Protein content of untreated primary human hepatocyte spheroids lysed in RIPA buffer (rows 1–337 of 1348)

Primary human hepatocytes were cultured as 3D spheroids, which keep liver-specific functions for weeks. Spheroids in normal medium were lysed in RIPA detergent buffer, precipitated with acetone, digested with trypsin and quantified with TMT labels. The study compared such extraction protocols because they differ in how well they recover proteins from different cell compartments.

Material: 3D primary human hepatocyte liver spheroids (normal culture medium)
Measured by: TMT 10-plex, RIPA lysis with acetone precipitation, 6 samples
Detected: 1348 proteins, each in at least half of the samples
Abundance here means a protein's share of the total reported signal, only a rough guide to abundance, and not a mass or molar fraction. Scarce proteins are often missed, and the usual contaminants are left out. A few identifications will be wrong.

1. CPS1 Carbamoyl-phosphate synthase [ammonia], mitochondrial: 38000 ppm
2. P4HB Protein disulfide-isomerase: 11000 ppm
3. HP Haptoglobin: 10000 ppm
4. CES1 Liver carboxylesterase 1: 9700 ppm
5. HSPD1 60 kDa heat shock protein, mitochondrial: 9200 ppm
6. MYH9 Myosin-9: 9100 ppm
7. HSPA5 Endoplasmic reticulum chaperone BiP: 9000 ppm
8. ATP5F1A ATP synthase F(1) complex subunit alpha, mitochondrial: 7500 ppm
9. ALDOB Fructose-bisphosphate aldolase B: 7400 ppm
10. HSP90B1 Endoplasmin: 7000 ppm
11. ADH1B All-trans-retinol dehydrogenase [NAD(+)] ADH1B: 6800 ppm
12. ALDH2 Aldehyde dehydrogenase, mitochondrial: 6600 ppm
13. HMGCS2 Hydroxymethylglutaryl-CoA synthase, mitochondrial: 6400 ppm
14. ACSL1 Long-chain-fatty-acid--CoA ligase 1: 6200 ppm
15. HSPA9 Stress-70 protein, mitochondrial: 6100 ppm
16. SCP2 Sterol carrier protein 2: 6000 ppm
17. FASN Fatty acid synthase: 5800 ppm
18. HADHA Trifunctional enzyme subunit alpha, mitochondrial: 5700 ppm
19. GLUD1 Glutamate dehydrogenase 1, mitochondrial: 5500 ppm
20. ACTB Actin, cytoplasmic 1: 5400 ppm
21. KRT18 Keratin, type I cytoskeletal 18: 5300 ppm
22. EHHADH Peroxisomal bifunctional enzyme: 5300 ppm
23. NNT NAD(P) transhydrogenase, mitochondrial: 5300 ppm
24. ALDH6A1 Methylmalonate-semialdehyde/malonate-semialdehyde dehydrogenase [acylating], mitochondrial: 5100 ppm
25. IDH2 Isocitrate dehydrogenase [NADP], mitochondrial: 5100 ppm
26. ACAT1 Acetyl-CoA acetyltransferase, mitochondrial: 5000 ppm
27. ANXA2 Annexin A2: 5000 ppm
28. ECHS1 Enoyl-CoA hydratase, mitochondrial: 4900 ppm
29. ANXA6 Annexin A6: 4900 ppm
30. PC Pyruvate carboxylase, mitochondrial: 4600 ppm
31. AGXT Alanine--glyoxylate aminotransferase: 4600 ppm
32. ALDH1A1 Aldehyde dehydrogenase 1A1: 4500 ppm
33. EPHX1 Epoxide hydrolase 1: 4400 ppm
34. SOD2 Superoxide dismutase [Mn], mitochondrial: 4400 ppm
35. ALDH1L1 Cytosolic 10-formyltetrahydrofolate dehydrogenase: 4300 ppm
36. PCK2 Phosphoenolpyruvate carboxykinase [GTP], mitochondrial: 4300 ppm
37. GAPDH Glyceraldehyde-3-phosphate dehydrogenase: 4300 ppm
38. HADHB Trifunctional enzyme subunit beta, mitochondrial: 4300 ppm
39. CLU Clusterin: 4200 ppm
40. ACAA2 3-ketoacyl-CoA thiolase, mitochondrial: 4100 ppm
41. HSD17B4 Peroxisomal multifunctional enzyme type 2: 4100 ppm
42. MAOA Amine oxidase [flavin-containing] A: 4000 ppm
43. VDAC1 Non-selective voltage-gated ion channel VDAC1: 3900 ppm
44. ETFA Electron transfer flavoprotein subunit alpha, mitochondrial: 3900 ppm
45. TF Serotransferrin: 3800 ppm
46. PDIA3 Protein disulfide-isomerase A3: 3800 ppm
47. MDH2 Malate dehydrogenase, mitochondrial: 3800 ppm
48. TGM2 Protein-glutamine gamma-glutamyltransferase 2: 3800 ppm
49. ATP5F1B ATP synthase F(1) complex subunit beta, mitochondrial: 3700 ppm
50. ENO1 Alpha-enolase: 3700 ppm
51. EEF1A1 Elongation factor 1-alpha 1: 3700 ppm
52. FN1 Fibronectin: 3700 ppm
53. SPTBN1 Spectrin beta chain, non-erythrocytic 1: 3500 ppm
54. PRDX1 Peroxiredoxin-1: 3500 ppm
55. ALDH4A1 Delta-1-pyrroline-5-carboxylate dehydrogenase, mitochondrial: 3500 ppm
56. SPTAN1 Spectrin alpha chain, non-erythrocytic 1: 3500 ppm
57. PLEC Plectin: 3400 ppm
58. UGP2 UTP--glucose-1-phosphate uridylyltransferase: 3400 ppm
59. AKR1B10 Aldo-keto reductase family 1 member B10: 3400 ppm
60. SLC25A3 Solute carrier family 25 member 3: 3300 ppm
61. PDIA4 Protein disulfide-isomerase A4: 3300 ppm
62. DECR1 2,4-dienoyl-CoA reductase [(3E)-enoyl-CoA-producing], mitochondrial: 3200 ppm
63. POR NADPH--cytochrome P450 reductase: 3200 ppm
64. HAO1 2-Hydroxyacid oxidase 1: 3000 ppm
65. SLC25A5 ADP/ATP translocase 2: 3000 ppm
66. ACADVL Very long-chain specific acyl-CoA dehydrogenase, mitochondrial: 3000 ppm
67. PHB2 Prohibitin-2: 3000 ppm
68. HYOU1 Hypoxia up-regulated protein 1: 3000 ppm
69. CALR Calreticulin: 3000 ppm
70. AKR1C2 Aldo-keto reductase family 1 member C2: 3000 ppm
71. ETFB Electron transfer flavoprotein subunit beta: 2900 ppm
72. MTTP Microsomal triglyceride transfer protein large subunit: 2800 ppm
73. RPN1 Dolichyl-diphosphooligosaccharide--protein glycosyltransferase subunit 1: 2800 ppm
74. SHMT2 Serine hydroxymethyltransferase, mitochondrial: 2700 ppm
75. MTHFD1 C-1-tetrahydrofolate synthase, cytoplasmic: 2700 ppm
76. FLNB Filamin-B: 2700 ppm
77. IQGAP2 Ras GTPase-activating-like protein IQGAP2: 2700 ppm
78. HSPA8 Heat shock cognate 71 kDa protein: 2600 ppm
79. RDH16 Retinol dehydrogenase 16: 2600 ppm
80. APOE Apolipoprotein E: 2600 ppm
81. SDHA Succinate dehydrogenase [ubiquinone] flavoprotein subunit, mitochondrial: 2600 ppm
82. ACSM2B Acyl-coenzyme A synthetase ACSM2B, mitochondrial: 2600 ppm
83. PTGR1 Prostaglandin reductase 1: 2500 ppm
84. EEF2 Elongation factor 2: 2500 ppm
85. ABAT 4-aminobutyrate aminotransferase, mitochondrial: 2500 ppm
86. PPIB Peptidyl-prolyl cis-trans isomerase B: 2500 ppm
87. OTC Ornithine transcarbamylase, mitochondrial: 2500 ppm
88. ACADSB Short/branched chain specific acyl-CoA dehydrogenase, mitochondrial: 2500 ppm
89. CYP2E1 Cytochrome P450 2E1: 2400 ppm
90. SUCLG2 Succinate--CoA ligase [GDP-forming] subunit beta, mitochondrial: 2400 ppm
91. LMNA Prelamin-A/C: 2400 ppm
92. CANX Calnexin: 2400 ppm
93. CTSD Cathepsin D: 2400 ppm
94. UGT2B4 UDP-glucuronosyltransferase 2B4: 2400 ppm
95. GOT2 Aspartate aminotransferase, mitochondrial: 2400 ppm
96. FGA Fibrinogen alpha chain: 2300 ppm
97. ALDH7A1 Alpha-aminoadipic semialdehyde dehydrogenase: 2300 ppm
98. AKR1C1 Aldo-keto reductase family 1 member C1: 2300 ppm, detected in 3 of 6
99. DCXR L-xylulose reductase: 2200 ppm
100. GATM Glycine amidinotransferase, mitochondrial: 2200 ppm
101. RRBP1 Ribosome-binding protein 1: 2200 ppm
102. UGT2B15 UDP-glucuronosyltransferase 2B15: 2200 ppm
103. ARG1 Arginase-1: 2200 ppm
104. VDAC2 Non-selective voltage-gated ion channel VDAC2: 2200 ppm
105. FMO3 Flavin-containing monooxygenase 3: 2100 ppm
106. CKAP4 Cytoskeleton-associated protein 4: 2100 ppm
107. ACTN4 Alpha-actinin-4: 2100 ppm
108. ALDH5A1 Succinate-semialdehyde dehydrogenase, mitochondrial: 2100 ppm
109. TUBA4A Tubulin alpha-4A chain: 2100 ppm
110. ASS1 Argininosuccinate synthase: 2100 ppm
111. FGG Fibrinogen gamma chain: 2100 ppm
112. GSTA1 Glutathione S-transferase A1: 2100 ppm
113. CLTC Clathrin heavy chain 1: 2100 ppm
114. AIFM1 Apoptosis-inducing factor 1, mitochondrial: 2100 ppm
115. PSAP Prosaposin: 2100 ppm
116. CYP3A4 Cytochrome P450 3A4: 2100 ppm
117. ETFDH Electron transfer flavoprotein-ubiquinone oxidoreductase, mitochondrial: 2100 ppm
118. ATP5PO ATP synthase peripheral stalk subunit OSCP, mitochondrial: 2000 ppm
119. MGST1 Microsomal glutathione S-transferase 1: 2000 ppm
120. SLC25A13 Electrogenic aspartate/glutamate antiporter SLC25A13, mitochondrial: 2000 ppm
121. NCL Nucleolin: 2000 ppm
122. CAT Catalase: 2000 ppm
123. ATP1A1 Sodium/potassium-transporting ATPase subunit alpha-1: 2000 ppm
124. BDH1 D-beta-hydroxybutyrate dehydrogenase, mitochondrial: 2000 ppm
125. ACADM Medium-chain specific acyl-CoA dehydrogenase, mitochondrial: 2000 ppm
126. HSD11B1 11-beta-hydroxysteroid dehydrogenase 1: 2000 ppm
127. LRPPRC Leucine-rich PPR motif-containing protein, mitochondrial: 2000 ppm
128. FGB Fibrinogen beta chain: 1900 ppm
129. ACSL5 Long-chain-fatty-acid--CoA ligase 5: 1900 ppm
130. ATP5PD ATP synthase peripheral stalk subunit d, mitochondrial: 1900 ppm
131. HSP90AA1 Heat shock protein HSP 90-alpha: 1900 ppm
132. UQCRC2 Cytochrome b-c1 complex subunit 2, mitochondrial: 1900 ppm
133. H4C1 Histone H4: 1900 ppm
134. TUBB Tubulin beta chain: 1900 ppm
135. UGT2B7 UDP-glucuronosyltransferase 2B7: 1900 ppm
136. RPS3 Small ribosomal subunit protein uS3: 1900 ppm
137. PGK1 Phosphoglycerate kinase 1: 1900 ppm
138. HSDL2 Hydroxysteroid dehydrogenase-like protein 2: 1900 ppm
139. PHB1 Prohibitin 1: 1800 ppm
140. HSPE1 10 kDa heat shock protein, mitochondrial: 1800 ppm
141. VTN Vitronectin: 1800 ppm
142. ERLIN2 Erlin-2: 1800 ppm
143. TUFM Elongation factor Tu, mitochondrial: 1800 ppm
144. TUBA1C Tubulin alpha-1C chain: 1700 ppm, detected in 3 of 6
145. SERPINA1 Alpha-1-antitrypsin: 1700 ppm
146. TUBB4B Tubulin beta-4B chain: 1700 ppm
147. UGDH UDP-glucose 6-dehydrogenase: 1700 ppm
148. IMMT MICOS complex subunit MIC60: 1700 ppm
149. HADH Hydroxyacyl-coenzyme A dehydrogenase, mitochondrial: 1700 ppm
150. MMUT Methylmalonyl-CoA mutase, mitochondrial: 1700 ppm
151. HSP90AB1 Heat shock protein HSP 90-beta: 1700 ppm
152. ANXA5 Annexin A5: 1700 ppm
153. MAOB Amine oxidase [flavin-containing] B: 1700 ppm
154. ADH4 All-trans-retinol dehydrogenase [NAD(+)] ADH4: 1700 ppm
155. GLDC Glycine dehydrogenase (decarboxylating), mitochondrial: 1600 ppm
156. IDH1 Isocitrate dehydrogenase [NADP] cytoplasmic: 1600 ppm
157. FABP1 Fatty acid-binding protein, liver: 1600 ppm
158. HSPB1 Heat shock protein beta-1: 1600 ppm
159. ATP2A2 Sarcoplasmic/endoplasmic reticulum calcium ATPase 2: 1600 ppm
160. APMAP Adipocyte plasma membrane-associated protein: 1600 ppm
161. MYO1B Unconventional myosin-Ib: 1600 ppm
162. ATP5F1C ATP synthase F(1) complex subunit gamma, mitochondrial: 1600 ppm
163. FH Fumarate hydratase, mitochondrial: 1600 ppm
164. TPI1 Triosephosphate isomerase: 1600 ppm
165. BHMT Betaine--homocysteine S-methyltransferase 1: 1600 ppm
166. ACO2 Aconitate hydratase, mitochondrial: 1600 ppm
167. CBR1 Carbonyl reductase [NADPH] 1: 1600 ppm
168. RPS2 Small ribosomal subunit protein uS5: 1600 ppm
169. ALDH9A1 4-trimethylaminobutyraldehyde dehydrogenase: 1600 ppm
170. NNMT Nicotinamide N-methyltransferase: 1600 ppm
171. HSPA1B Heat shock 70 kDa protein 1B: 1500 ppm
172. HPD 4-hydroxyphenylpyruvate dioxygenase: 1500 ppm
173. BCAP31 B-cell receptor-associated protein 31: 1500 ppm
174. LDHA L-lactate dehydrogenase A chain: 1500 ppm
175. MSN Moesin: 1500 ppm
176. PKLR Pyruvate kinase PKLR: 1500 ppm
177. PFN1 Profilin-1: 1500 ppm
178. PPIA Peptidyl-prolyl cis-trans isomerase A: 1500 ppm
179. AHNAK Neuroblast differentiation-associated protein AHNAK: 1500 ppm
180. YWHAZ 14-3-3 protein zeta/delta: 1500 ppm
181. FTCD Formimidoyltransferase-cyclodeaminase: 1500 ppm
182. GSTK1 Glutathione S-transferase kappa 1: 1500 ppm
183. RPS4X Small ribosomal subunit protein eS4, X isoform: 1500 ppm
184. RAB1A Ras-related protein Rab-1A: 1500 ppm
185. DLD Dihydrolipoyl dehydrogenase, mitochondrial: 1500 ppm
186. HNRNPK Heterogeneous nuclear ribonucleoprotein K: 1500 ppm
187. ALDH1B1 Aldehyde dehydrogenase X, mitochondrial: 1500 ppm
188. EEF1G Elongation factor 1-gamma: 1400 ppm
189. ACADS Short-chain specific acyl-CoA dehydrogenase, mitochondrial: 1400 ppm
190. PEBP1 Phosphatidylethanolamine-binding protein 1: 1400 ppm
191. SARDH Sarcosine dehydrogenase, mitochondrial: 1400 ppm
192. GANAB Neutral alpha-glucosidase AB: 1400 ppm
193. ALDH3A2 Aldehyde dehydrogenase family 3 member A2: 1400 ppm
194. AASS Alpha-aminoadipic semialdehyde synthase, mitochondrial: 1400 ppm
195. DHRS4 Dehydrogenase/reductase SDR family member 4: 1400 ppm
196. C3 Complement C3: 1400 ppm
197. HMGCL Hydroxymethylglutaryl-CoA lyase, mitochondrial: 1400 ppm
198. VCP Transitional endoplasmic reticulum ATPase: 1400 ppm
199. TST Thiosulfate sulfurtransferase: 1400 ppm
200. ACAA1 3-ketoacyl-CoA thiolase, peroxisomal: 1400 ppm
201. ACAD11 Acyl-CoA dehydrogenase family member 11: 1400 ppm
202. PRDX2 Peroxiredoxin-2: 1400 ppm
203. SQOR Sulfide:quinone oxidoreductase, mitochondrial: 1400 ppm
204. CCT8 T-complex protein 1 subunit theta: 1400 ppm
205. DSP Desmoplakin: 1300 ppm
206. PGM1 Phosphoglucomutase-1: 1300 ppm
207. TOMM70 Mitochondrial import receptor subunit TOM70: 1300 ppm
208. CRAT Carnitine O-acetyltransferase: 1300 ppm
209. AK4 Adenylate kinase 4, mitochondrial: 1300 ppm
210. PGRMC1 Membrane-associated progesterone receptor component 1: 1300 ppm
211. H2AC20 Histone H2A type 2-C: 1300 ppm
212. GRHPR Glyoxylate reductase/hydroxypyruvate reductase: 1300 ppm
213. RPS3A Small ribosomal subunit protein eS1: 1300 ppm
214. SLC27A2 Long-chain fatty acid transport protein 2: 1300 ppm
215. NADK2 NAD kinase 2, mitochondrial: 1300 ppm
216. AK3 GTP:AMP phosphotransferase AK3, mitochondrial: 1300 ppm
217. PRDX3 Thioredoxin-dependent peroxide reductase, mitochondrial: 1300 ppm
218. RPS11 Small ribosomal subunit protein uS17: 1300 ppm
219. COX4I1 Cytochrome c oxidase subunit 4 isoform 1, mitochondrial: 1300 ppm
220. TMT1A Thiol S-methyltransferase TMT1A: 1300 ppm
221. CYP2C9 Cytochrome P450 2C9: 1300 ppm
222. HSD17B11 Estradiol 17-beta-dehydrogenase 11: 1300 ppm
223. CFL1 Cofilin-1: 1300 ppm
224. ECH1 Delta(3,5)-Delta(2,4)-dienoyl-CoA isomerase, mitochondrial: 1300 ppm
225. STOM Stomatin: 1300 ppm
226. ANXA7 Annexin A7: 1300 ppm
227. CCT2 T-complex protein 1 subunit beta: 1200 ppm
228. ACY1 Aminoacylase-1: 1200 ppm
229. SUCLG1 Succinate--CoA ligase [ADP/GDP-forming] subunit alpha, mitochondrial: 1200 ppm
230. EEF1D Elongation factor 1-delta: 1200 ppm
231. H2BC18 Histone H2B type 2-F: 1200 ppm
232. ECI2 Enoyl-CoA delta isomerase 2: 1200 ppm
233. PIPOX Peroxisomal sarcosine oxidase: 1200 ppm
234. COX5B Cytochrome c oxidase subunit 5B, mitochondrial: 1200 ppm
235. PON3 Serum paraoxonase/lactonase 3: 1200 ppm
236. AKR1A1 Aldo-keto reductase family 1 member A1: 1200 ppm
237. MLEC Malectin: 1200 ppm
238. CRYZ Quinone oxidoreductase: 1200 ppm
239. ABCD3 ATP-binding cassette sub-family D member 3: 1200 ppm
240. ANXA4 Annexin A4: 1200 ppm
241. SRPRB Signal recognition particle receptor subunit beta: 1200 ppm
242. SLC25A20 Mitochondrial carnitine/acylcarnitine carrier protein: 1200 ppm
243. VIM Vimentin: 1200 ppm
244. MDH1 Malate dehydrogenase, cytoplasmic: 1100 ppm
245. RPL7A Large ribosomal subunit protein eL8: 1100 ppm
246. ALDOA Fructose-bisphosphate aldolase A: 1100 ppm
247. TLN1 Talin-1: 1100 ppm
248. AGMAT Guanidino acid hydrolase, mitochondrial: 1100 ppm
249. H2BC21 Histone H2B type 2-E: 1100 ppm
250. LGALS4 Galectin-4: 1100 ppm
251. MYL6 Myosin light polypeptide 6: 1100 ppm
252. LONP1 Lon protease homolog, mitochondrial: 1100 ppm
253. MTARC2 Mitochondrial amidoxime reducing component 2: 1100 ppm
254. TCP1 T-complex protein 1 subunit alpha: 1100 ppm
255. NPM1 Nucleophosmin: 1100 ppm
256. CCT7 T-complex protein 1 subunit eta: 1100 ppm
257. PPIF Peptidyl-prolyl cis-trans isomerase F, mitochondrial: 1100 ppm
258. ACOT1 Acyl-coenzyme A thioesterase 1: 1100 ppm
259. RPL13A Large ribosomal subunit protein uL13: 1100 ppm
260. APOA1 Apolipoprotein A-I: 1100 ppm
261. ERGIC1 Endoplasmic reticulum-Golgi intermediate compartment protein 1: 1100 ppm
262. DLST Dihydrolipoyllysine-residue succinyltransferase component of 2-oxoglutarate dehydrogenase complex, mitochondrial: 1100 ppm
263. PCBP1 Poly(rC)-binding protein 1: 1100 ppm
264. SCCPDH Saccharopine dehydrogenase-like oxidoreductase: 1000 ppm
265. RPL28 Large ribosomal subunit protein eL28: 1000 ppm
266. CCT4 T-complex protein 1 subunit delta: 1000 ppm
267. BAAT Bile acid-CoA:amino acid N-acyltransferase: 1000 ppm
268. MAT1A S-adenosylmethionine synthase isoform type-1: 1000 ppm
269. H1-3 Histone H1.3: 1000 ppm, detected in 3 of 6
270. CYP2C8 Cytochrome P450 2C8: 1000 ppm
271. PABPC1 Polyadenylate-binding protein 1: 1000 ppm
272. APCS Serum amyloid P-component: 1000 ppm
273. VDAC3 Non-selective voltage-gated ion channel VDAC3: 1000 ppm
274. AKR1C4 Aldo-keto reductase family 1 member C4: 1000 ppm
275. SLC27A5 Long-chain fatty acid transport protein 5: 1000 ppm
276. CTSB Cathepsin B: 1000 ppm
277. COX6C Cytochrome c oxidase subunit 6C: 1000 ppm
278. MYH14 Myosin-14: 990 ppm
279. HSD17B13 17-beta-hydroxysteroid dehydrogenase 13: 990 ppm
280. UGT1A4 UDP-glucuronosyltransferase 1A4: 970 ppm
281. LMAN1 Protein ERGIC-53: 970 ppm
282. SFXN1 Sideroflexin-1: 970 ppm
283. UBA1 Ubiquitin-like modifier-activating enzyme 1: 960 ppm
284. TXN Thioredoxin: 960 ppm
285. FLNA Filamin-A: 960 ppm
286. RIDA 2-iminobutanoate/2-iminopropanoate deaminase: 960 ppm
287. CCT3 T-complex protein 1 subunit gamma: 960 ppm
288. UQCRC1 Cytochrome b-c1 complex subunit 1, mitochondrial: 950 ppm
289. GBE1 1,4-alpha-glucan-branching enzyme: 950 ppm
290. PLIN2 Perilipin-2: 950 ppm
291. RPL3 Large ribosomal subunit protein uL3: 950 ppm
292. GPD1 Glycerol-3-phosphate dehydrogenase [NAD(+)], cytoplasmic: 940 ppm
293. ECHDC3 Enoyl-CoA hydratase domain-containing protein 3, mitochondrial: 940 ppm
294. ACOX1 Peroxisomal acyl-coenzyme A oxidase 1: 940 ppm
295. EZR Ezrin: 940 ppm
296. ITGB1 Integrin beta-1: 940 ppm
297. MCCC2 Methylcrotonoyl-CoA carboxylase beta chain, mitochondrial: 930 ppm
298. RPS9 Small ribosomal subunit protein uS4: 930 ppm
299. ATP1B1 Sodium/potassium-transporting ATPase subunit beta-1: 930 ppm
300. STT3A Dolichyl-diphosphooligosaccharide--protein glycosyltransferase subunit STT3A: 930 ppm
301. DDOST Dolichyl-diphosphooligosaccharide--protein glycosyltransferase 48 kDa subunit: 930 ppm
302. HIBCH 3-hydroxyisobutyryl-CoA hydrolase, mitochondrial: 930 ppm
303. TKT Transketolase: 920 ppm
304. HSD17B10 3-hydroxyacyl-CoA dehydrogenase type-2: 920 ppm
305. APOC1 Apolipoprotein C-I: 920 ppm
306. ATP5PB ATP synthase peripheral stalk subunit b, mitochondrial: 910 ppm
307. ANPEP Aminopeptidase N: 910 ppm
308. ATP5MG ATP synthase F(0) complex subunit g, mitochondrial: 910 ppm
309. PECR Peroxisomal trans-2-enoyl-CoA reductase: 900 ppm
310. RAB11A Ras-related protein Rab-11A: 900 ppm
311. CYB5A Cytochrome b5: 900 ppm
312. RPN2 Dolichyl-diphosphooligosaccharide--protein glycosyltransferase subunit 2: 890 ppm
313. RETSAT All-trans-retinol 13,14-reductase: 890 ppm
314. H1-4 Histone H1.4: 890 ppm, detected in 3 of 6
315. PDCD6IP Programmed cell death 6-interacting protein: 890 ppm
316. ADH1A Alcohol dehydrogenase 1A: 890 ppm
317. AGL Glycogen debranching enzyme: 870 ppm
318. CCT6A T-complex protein 1 subunit zeta: 870 ppm
319. SOD1 Superoxide dismutase [Cu-Zn]: 860 ppm
320. UGT1A6 UDP-glucuronosyltransferase 1A6: 860 ppm
321. HNRNPU Heterogeneous nuclear ribonucleoprotein U: 850 ppm
322. COMT Catechol O-methyltransferase: 850 ppm
323. RPS16 Small ribosomal subunit protein uS9: 850 ppm
324. RAB7A Ras-related protein Rab-7a: 830 ppm
325. RDH11 Retinol dehydrogenase 11: 830 ppm
326. DECR2 Peroxisomal 2,4-dienoyl-CoA reductase [(3E)-enoyl-CoA-producing]: 830 ppm
327. GLYAT Glycine N-acyltransferase: 830 ppm
328. NME2 Nucleoside diphosphate kinase B: 830 ppm
329. CYP8B1 7-alpha-hydroxycholest-4-en-3-one 12-alpha-hydroxylase: 820 ppm
330. SND1 Staphylococcal nuclease domain-containing protein 1: 810 ppm
331. AK2 Adenylate kinase 2, mitochondrial: 810 ppm
332. LGALS1 Galectin-1: 810 ppm
333. PCYOX1 Prenylcysteine oxidase 1: 800 ppm
334. MPST 3-mercaptopyruvate sulfurtransferase: 790 ppm
335. SLC25A10 Mitochondrial dicarboxylate carrier: 790 ppm
336. TMT1B Thiol S-methyltransferase TMT1B: 790 ppm
337. CES2 Cocaine esterase: 790 ppm

Carbamoyl-phosphate synthase 1, the first enzyme of the urea cycle, is by far the most abundant protein. It is joined near the top by hepatocyte markers such as liver carboxylesterase 1, aldolase B, alcohol dehydrogenase 1B and alanine–glyoxylate aminotransferase. Secreted plasma proteins made by hepatocytes, including haptoglobin, serotransferrin and clusterin, are also prominent.